== Macaca mulatta PSMC6, 26S proteasome regulatory subunit 10B ==

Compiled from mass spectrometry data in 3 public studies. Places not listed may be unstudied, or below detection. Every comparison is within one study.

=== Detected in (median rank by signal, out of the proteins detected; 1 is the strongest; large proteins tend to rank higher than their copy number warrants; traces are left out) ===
  hippocampus [no. 470 of 5800 (1 study)]
  seminal plasma [no. 480 of 1600 (1 study)]
  pituitary gland [no. 1200 of 7200 (1 study)]
  cecum [no. 1300 of 6500 (1 study)]
  pancreas [no. 1300 of 5300 (1 study)]
  adrenal gland [no. 1500 of 7100 (1 study)]
  ileocecum [no. 1400 of 5300 (1 study)]
  thymus [no. 1600 of 6800 (1 study)]
  kidney [no. 1500 of 5900 (1 study)]
  spleen [no. 1600 of 6400 (1 study)]
  liver [no. 1400 of 4900 (1 study)]
  skeletal muscle [no. 940 of 2000 (1 study)]
  hypothalamus [no. 1600 of 6100 (1 study)]
  superior temporal gyrus [no. 1600 of 6000 (1 study)]
  frontal pole [no. 1700 of 6000 (1 study)]
  duodenum [no. 1700 of 5900 (1 study)]
  uterus [no. 1600 of 4800 (1 study)]
  lung [no. 1900 of 6200 (1 study)]
  skin of back [no. 1800 of 5300 (1 study)]
  fallopian tube [no. 2000 of 6400 (1 study)]
  entorhinal cortex [no. 880 of 1300 (1 study)]
  thyroid gland [no. 1800 of 5000 (1 study)]
  stomach [no. 2100 of 6600 (1 study)]
  facial skin [no. 1600 of 3400 (1 study)]
  supramarginal gyrus [no. 2300 of 6200 (1 study)]
  carotid artery [no. 2000 of 4500 (1 study)]
  ovary [no. 2200 of 4400 (1 study)]
  femoral artery [no. 2000 of 3500 (1 study)]
  heart [no. 2000 of 3300 (1 study)]
  aortic arch [no. 2600 of 4800 (1 study)]
  femoral vein [no. 2200 of 3300 (1 study)]